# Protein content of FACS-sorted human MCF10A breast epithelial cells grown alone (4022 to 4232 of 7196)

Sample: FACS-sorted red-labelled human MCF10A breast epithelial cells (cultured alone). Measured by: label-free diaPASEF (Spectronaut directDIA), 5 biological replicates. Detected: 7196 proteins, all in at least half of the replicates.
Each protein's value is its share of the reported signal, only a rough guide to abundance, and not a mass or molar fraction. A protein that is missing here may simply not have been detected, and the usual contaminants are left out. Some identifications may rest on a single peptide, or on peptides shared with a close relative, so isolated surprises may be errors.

HPCAL1 – Hippocalcin-like protein 1 [P37235]  23 ppm
CYP1B1 – Cytochrome P450 1B1 [Q16678]  23 ppm
DTWD2 – tRNA-uridine aminocarboxypropyltransferase 2 [Q8NBA8]  23 ppm
BDKRB2 – B2 bradykinin receptor [P30411]  23 ppm
ALKBH5 – RNA demethylase ALKBH5 [Q6P6C2]  23 ppm
MAP2K4 – Dual specificity mitogen-activated protein kinase kinase 4 [P45985]  23 ppm
MSLN – Mesothelin [Q13421]  23 ppm
NOX5 – NADPH oxidase 5 [Q96PH1]  23 ppm
STARD7 – StAR-related lipid transfer protein 7, mitochondrial [Q9NQZ5]  23 ppm
SMARCAD1 – SWI/SNF-related matrix-associated actin-dependent regulator of chromatin subfamily A containing DEAD/H box 1 [Q9H4L7]  23 ppm
RPIA – Ribose-5-phosphate isomerase [P49247]  23 ppm
CENPC – Centromere protein C [Q03188]  23 ppm
AGAP3 – Arf-GAP with GTPase, ANK repeat and PH domain-containing protein 3 [Q96P47]  23 ppm
TMEM65 – Transmembrane protein 65 [Q6PI78]  23 ppm
MICAL3 – [F-actin]-monooxygenase MICAL3 [Q7RTP6]  23 ppm
GALNT1 – Polypeptide N-acetylgalactosaminyltransferase 1 [Q10472]  23 ppm
TASOR – Protein TASOR [Q9UK61]  23 ppm
CMTR1 – Cap-specific mRNA (nucleoside-2'-O-)-methyltransferase 1 [Q8N1G2]  23 ppm
PNPLA4 – Patatin-like phospholipase domain-containing protein 4 [P41247]  23 ppm
COG6 – Conserved oligomeric Golgi complex subunit 6 [Q9Y2V7]  23 ppm
TMEM209 – Transmembrane protein 209 [Q96SK2]  23 ppm
AATF – Protein AATF [Q9NY61]  23 ppm
PNKP – Bifunctional polynucleotide phosphatase/kinase [Q96T60]  23 ppm
BAK1 – Bcl-2 homologous antagonist/killer [Q16611]  23 ppm
TTI1 – TELO2-interacting protein 1 homolog [O43156]  23 ppm
SLC25A19 – Mitochondrial thiamine pyrophosphate carrier [Q9HC21]  23 ppm
SMAP2 – Stromal membrane-associated protein 2 [Q8WU79]  22 ppm
AGPAT4 – 1-acyl-sn-glycerol-3-phosphate acyltransferase delta [Q9NRZ5]  22 ppm
OPTN – Optineurin [Q96CV9]  22 ppm
ITSN1 – Intersectin-1 [Q15811]  22 ppm
ACBD6 – Acyl-CoA-binding domain-containing protein 6 [Q9BR61]  22 ppm
CTDP1 – RNA polymerase II subunit A C-terminal domain phosphatase [Q9Y5B0]  22 ppm
CDK10 – Cyclin-dependent kinase 10 [Q15131]  22 ppm
OVCA2 – Esterase OVCA2 [Q8WZ82]  22 ppm
SLC30A9 – Proton-coupled zinc antiporter SLC30A9, mitochondrial [Q6PML9]  22 ppm
PPP1R2 – Protein phosphatase inhibitor 2 [P41236]  22 ppm
HMMR – Hyaluronan mediated motility receptor [O75330]  22 ppm, detected in 4 of 5
OSBPL1A – Oxysterol-binding protein-related protein 1 [Q9BXW6]  22 ppm
RBBP9 – Serine hydrolase RBBP9 [O75884]  22 ppm
MADD – MAP kinase-activating death domain protein [Q8WXG6]  22 ppm
MRS2 – Magnesium transporter MRS2 homolog, mitochondrial [Q9HD23]  22 ppm
RAB11FIP5 – Rab11 family-interacting protein 5 [Q9BXF6]  22 ppm
ARID2 – AT-rich interactive domain-containing protein 2 [Q68CP9]  22 ppm
HSP90AB2P – Putative heat shock protein HSP 90-beta 2 [Q58FF8]  22 ppm
NF2 – Merlin [P35240]  22 ppm
ALG6 – Dolichyl pyrophosphate Man9GlcNAc2 alpha-1,3-glucosyltransferase [Q9Y672]  22 ppm
WDR89 – WD repeat-containing protein 89 [Q96FK6]  22 ppm
MBD3 – Methyl-CpG-binding domain protein 3 [O95983]  22 ppm
REEP3 – Receptor expression-enhancing protein 3 [Q6NUK4]  22 ppm
SMAD2 – Mothers against decapentaplegic homolog 2 [Q15796]  22 ppm
ARL6IP6 – ADP-ribosylation factor-like protein 6-interacting protein 6 [Q8N6S5]  22 ppm
PPP4R2 – Serine/threonine-protein phosphatase 4 regulatory subunit 2 [Q9NY27]  22 ppm
CST3 – Cystatin-C [P01034]  22 ppm
CIPC – CLOCK-interacting pacemaker [Q9C0C6]  22 ppm, detected in 3 of 5
KNTC1 – Kinetochore-associated protein 1 [P50748]  22 ppm
DHX8 – ATP-dependent RNA helicase DHX8 [Q14562]  22 ppm
CBR3 – Carbonyl reductase [NADPH] 3 [O75828]  22 ppm
RNF14 – E3 ubiquitin-protein ligase RNF14 [Q9UBS8]  22 ppm
SH3D19 – SH3 domain-containing protein 19 [Q5HYK7]  22 ppm
POLR3H – DNA-directed RNA polymerase III subunit RPC8 [Q9Y535]  22 ppm
TBC1D23 – TBC1 domain family member 23 [Q9NUY8]  22 ppm
B4GALT1 – Beta-1,4-galactosyltransferase 1 [P15291]  22 ppm
LATS1 – Serine/threonine-protein kinase LATS1 [O95835]  22 ppm
FAM241A – Uncharacterized protein FAM241A [Q8N8J7]  22 ppm
SCAMP4 – Secretory carrier-associated membrane protein 4 [Q969E2]  22 ppm
BRD2 – Bromodomain-containing protein 2 [P25440]  22 ppm
SDR39U1 – Epimerase family protein SDR39U1 [Q9NRG7]  22 ppm
PIGK – GPI-anchor transamidase [Q92643]  22 ppm
FBXO7 – F-box only protein 7 [Q9Y3I1]  22 ppm
POLR3K – DNA-directed RNA polymerase III subunit RPC10 [Q9Y2Y1]  22 ppm
PRSS8 – Prostasin [Q16651]  22 ppm
NLRX1 – NLR family member X1 [Q86UT6]  22 ppm
RAB12 – Ras-related protein Rab-12 [Q6IQ22]  22 ppm
SEC61G – Protein transport protein Sec61 subunit gamma [P60059]  22 ppm
EHBP1 – EH domain-binding protein 1 [Q8NDI1]  22 ppm
SPPL2A – Signal peptide peptidase-like 2A [Q8TCT8]  22 ppm
SH3BP4 – SH3 domain-binding protein 4 [Q9P0V3]  22 ppm
PPIP5K1 – Inositol hexakisphosphate and diphosphoinositol-pentakisphosphate kinase 1 [Q6PFW1]  22 ppm
GUSB – Beta-glucuronidase [P08236]  22 ppm
RPS6KA4 – Ribosomal protein S6 kinase alpha-4 [O75676]  22 ppm
EXOC8 – Exocyst complex component 8 [Q8IYI6]  22 ppm
TIMM29 – Mitochondrial import inner membrane translocase subunit Tim29 [Q9BSF4]  22 ppm
CHP1 – Calcineurin B homologous protein 1 [Q99653]  22 ppm
ALDH4A1 – Delta-1-pyrroline-5-carboxylate dehydrogenase, mitochondrial [P30038]  22 ppm
AGO1 – Protein argonaute-1 [Q9UL18]  22 ppm
BTAF1 – TATA-binding protein-associated factor 172 [O14981]  22 ppm
COMMD3 – COMM domain-containing protein 3 [Q9UBI1]  22 ppm
RBM15B – Putative RNA-binding protein 15B [Q8NDT2]  22 ppm
H6PD – GDH/6PGL endoplasmic bifunctional protein [O95479]  22 ppm
ZC3H7B – Zinc finger CCCH domain-containing protein 7B [Q9UGR2]  22 ppm
LAMTOR3 – Ragulator complex protein LAMTOR3 [Q9UHA4]  22 ppm
ADAM17 – Disintegrin and metalloproteinase domain-containing protein 17 [P78536]  22 ppm
TRRAP – Transformation/transcription domain-associated protein [Q9Y4A5]  22 ppm
DCAF6 – DDB1- and CUL4-associated factor 6 [Q58WW2]  22 ppm
AP4M1 – AP-4 complex subunit mu-1 [O00189]  22 ppm
MINPP1 – Multiple inositol polyphosphate phosphatase 1 [Q9UNW1]  22 ppm
TMA16 – Translation machinery-associated protein 16 [Q96EY4]  22 ppm
CYB561D2 – Transmembrane reductase CYB561D2 [O14569]  22 ppm
PVR – Poliovirus receptor [P15151]  22 ppm
BCAR3 – Breast cancer anti-estrogen resistance protein 3 [O75815]  22 ppm
NUDT3 – Diphosphoinositol polyphosphate phosphohydrolase 1 [O95989]  22 ppm
PI4KB – Phosphatidylinositol 4-kinase beta [Q9UBF8]  22 ppm
MOSPD2 – Motile sperm domain-containing protein 2 [Q8NHP6]  22 ppm
MYH11 – Myosin-11 [P35749]  22 ppm
RABEP1 – Rab GTPase-binding effector protein 1 [Q15276]  22 ppm
KHK – Ketohexokinase [P50053]  22 ppm
PLXNB1 – Plexin-B1 [O43157]  22 ppm
TMED8 – Protein TMED8 [Q6PL24]  22 ppm
B2M – Beta-2-microglobulin [P61769]  22 ppm
ATP11C – Phospholipid-transporting ATPase IG [Q8NB49]  22 ppm
MPI – Mannose-6-phosphate isomerase [P34949]  22 ppm
SLC25A32 – Solute carrier family 25 member 32 [Q9H2D1]  22 ppm
DUS2 – tRNA-dihydrouridine(20) synthase [NAD(P)+]-like [Q9NX74]  22 ppm
TOR1B – Torsin-1B [O14657]  22 ppm
RBFA – Putative ribosome-binding factor A, mitochondrial [Q8N0V3]  22 ppm
PLEKHA5 – Pleckstrin homology domain-containing family A member 5 [Q9HAU0]  22 ppm
MAP3K4 – Mitogen-activated protein kinase kinase kinase 4 [Q9Y6R4]  22 ppm
LPCAT4 – Lysophospholipid acyltransferase LPCAT4 [Q643R3]  22 ppm
TRIM32 – E3 ubiquitin-protein ligase TRIM32 [Q13049]  22 ppm
CCDC59 – Thyroid transcription factor 1-associated protein 26 [Q9P031]  22 ppm
TAF15 – TATA-binding protein-associated factor 2N [Q92804]  22 ppm
NDUFAF6 – NADH dehydrogenase (ubiquinone) complex I, assembly factor 6 [Q330K2]  22 ppm
RNF185 – E3 ubiquitin-protein ligase RNF185 [Q96GF1]  22 ppm
HPS6 – BLOC-2 complex member HPS6 [Q86YV9]  22 ppm
ATF7IP – Activating transcription factor 7-interacting protein 1 [Q6VMQ6]  22 ppm
PEX16 – Peroxisomal membrane protein PEX16 [Q9Y5Y5]  22 ppm
NUDT2 – Bis(5'-nucleosyl)-tetraphosphatase [asymmetrical] [P50583]  22 ppm
FUCA2 – Plasma alpha-L-fucosidase [Q9BTY2]  22 ppm
SLC52A2 – Solute carrier family 52, riboflavin transporter, member 2 [Q9HAB3]  21 ppm
PAFAH2 – Platelet-activating factor acetylhydrolase 2, cytoplasmic [Q99487]  21 ppm
RANBP9 – Ran-binding protein 9 [Q96S59]  21 ppm
VAC14 – Protein VAC14 homolog [Q08AM6]  21 ppm
MED14 – Mediator of RNA polymerase II transcription subunit 14 [O60244]  21 ppm
BPTF – Nucleosome-remodeling factor subunit BPTF [Q12830]  21 ppm
POLR3G – DNA-directed RNA polymerase III subunit RPC7 [O15318]  21 ppm
PEX6 – Peroxisomal ATPase PEX6 [Q13608]  21 ppm
TSPAN14 – Tetraspanin-14 [Q8NG11]  21 ppm
HAUS2 – HAUS augmin-like complex subunit 2 [Q9NVX0]  21 ppm
GEMIN2 – Gem-associated protein 2 [O14893]  21 ppm
ARHGEF12 – Rho guanine nucleotide exchange factor 12 [Q9NZN5]  21 ppm
ARID3B – AT-rich interactive domain-containing protein 3B [Q8IVW6]  21 ppm
CLMN – Calmin [Q96JQ2]  21 ppm
NAA20 – N-alpha-acetyltransferase 20 [P61599]  21 ppm
ENG – Endoglin [P17813]  21 ppm
ASPSCR1 – Tether containing UBX domain for GLUT4 [Q9BZE9]  21 ppm
AAK1 – AP2-associated protein kinase 1 [Q2M2I8]  21 ppm
ADAM9 – Disintegrin and metalloproteinase domain-containing protein 9 [Q13443]  21 ppm
SMAP1 – Stromal membrane-associated protein 1 [Q8IYB5]  21 ppm
COMTD1 – Catechol O-methyltransferase domain-containing protein 1 [Q86VU5]  21 ppm
GNE – Bifunctional UDP-N-acetylglucosamine 2-epimerase/N-acetylmannosamine kinase [Q9Y223]  21 ppm
RAMAC – RNA guanine-N7 methyltransferase activating subunit [Q9BTL3]  21 ppm
YIPF6 – Protein YIPF6 [Q96EC8]  21 ppm
TIMM13 – Mitochondrial import inner membrane translocase subunit Tim13 [Q9Y5L4]  21 ppm
NDUFA3 – NADH dehydrogenase [ubiquinone] 1 alpha subcomplex subunit 3 [O95167]  21 ppm
TANK – TRAF family member-associated NF-kappa-B activator [Q92844]  21 ppm
PSME3IP1 – PSME3-interacting protein [Q9GZU8]  21 ppm
PRPF39 – Pre-mRNA-processing factor 39 [Q86UA1]  21 ppm
TMEM70 – Transmembrane protein 70, mitochondrial [Q9BUB7]  21 ppm
RAI1 – Retinoic acid-induced protein 1 [Q7Z5J4]  21 ppm
KLC3 – Kinesin light chain 3 [Q6P597]  21 ppm
MORF4L2 – Mortality factor 4-like protein 2 [Q15014]  21 ppm
SIAE – Sialate O-acetylesterase [Q9HAT2]  21 ppm
COG2 – Conserved oligomeric Golgi complex subunit 2 [Q14746]  21 ppm
ACAD11 – Acyl-CoA dehydrogenase family member 11 [Q709F0]  21 ppm
VPS52 – Vacuolar protein sorting-associated protein 52 homolog [Q8N1B4]  21 ppm
GPR108 – Protein GPR108 [Q9NPR9]  21 ppm
TRMT112 – Multifunctional methyltransferase subunit TRM112-like protein [Q9UI30]  21 ppm
WDR59 – GATOR2 complex protein WDR59 [Q6PJI9]  21 ppm
CERS5 – Ceramide synthase 5 [Q8N5B7]  21 ppm
NQO2 – Ribosyldihydronicotinamide dehydrogenase [quinone] [P16083]  21 ppm
ARHGAP45 – Rho GTPase-activating protein 45 [Q92619]  21 ppm
PPFIA1 – Liprin-alpha-1 [Q13136]  21 ppm
PHRF1 – PHD and RING finger domain-containing protein 1 [Q9P1Y6]  21 ppm
MRPL51 – Large ribosomal subunit protein mL51 [Q4U2R6]  21 ppm
PARD3 – Partitioning defective 3 homolog [Q8TEW0]  21 ppm
LIMK1 – LIM domain kinase 1 [P53667]  21 ppm
RRP7A – Ribosomal RNA-processing protein 7 homolog A [Q9Y3A4]  21 ppm
RNF123 – E3 ubiquitin-protein ligase RNF123 [Q5XPI4]  21 ppm
NOP9 – Nucleolar protein 9 [Q86U38]  21 ppm
PEX1 – Peroxisomal ATPase PEX1 [O43933]  21 ppm
SMARCA2 – SWI/SNF-related matrix-associated actin-dependent regulator of chromatin subfamily A member 2 [P51531]  21 ppm
PCYOX1L – Prenylcysteine oxidase 1-like [Q8NBM8]  21 ppm
GLMN – Glomulin [Q92990]  21 ppm
SUGP2 – SURP and G-patch domain-containing protein 2 [Q8IX01]  21 ppm
PTPRF – Receptor-type tyrosine-protein phosphatase F [P10586]  21 ppm
HMG20A – High mobility group protein 20A [Q9NP66]  21 ppm
SWAP70 – Switch-associated protein 70 [Q9UH65]  21 ppm
RLIG1 – RNA ligase 1 [Q8N999]  21 ppm
SGPP1 – Sphingosine-1-phosphate phosphatase 1 [Q9BX95]  21 ppm
UBL4A – Ubiquitin-like protein 4A [P11441]  21 ppm
STX10 – Syntaxin-10 [O60499]  21 ppm
CFAP97 – Cilia- and flagella-associated protein 97 [Q9P2B7]  21 ppm
TOP3B – DNA topoisomerase 3-beta-1 [O95985]  21 ppm
DHFR – Dihydrofolate reductase [P00374]  21 ppm
DOHH – Deoxyhypusine hydroxylase [Q9BU89]  21 ppm
NCR3LG1 – Natural cytotoxicity triggering receptor 3 ligand 1 [Q68D85]  21 ppm
AKT1S1 – Proline-rich AKT1 substrate 1 [Q96B36]  21 ppm
TIMM23 – Mitochondrial import inner membrane translocase subunit Tim23 [O14925]  21 ppm
UTP23 – rRNA-processing protein UTP23 homolog [Q9BRU9]  21 ppm
PIK3R4 – Phosphoinositide 3-kinase regulatory subunit 4 [Q99570]  21 ppm
PDK1 – [Pyruvate dehydrogenase (acetyl-transferring)] kinase isozyme 1, mitochondrial [Q15118]  21 ppm
LAMA3 – Laminin subunit alpha-3 [Q16787]  21 ppm
DNASE2 – Deoxyribonuclease-2-alpha [O00115]  21 ppm
LRRC8E – Volume-regulated anion channel subunit LRRC8E [Q6NSJ5]  21 ppm
ALDH5A1 – Succinate-semialdehyde dehydrogenase, mitochondrial [P51649]  21 ppm
ZFPL1 – Zinc finger protein-like 1 [O95159]  21 ppm
TNS3 – Tensin-3 [Q68CZ2]  21 ppm
SLC35F2 – Solute carrier family 35 member F2 [Q8IXU6]  21 ppm
DSC2 – Desmocollin-2 [Q02487]  21 ppm
WIPF2 – WAS/WASL-interacting protein family member 2 [Q8TF74]  21 ppm
PUDP – Pseudouridine-5'-phosphatase [Q08623]  21 ppm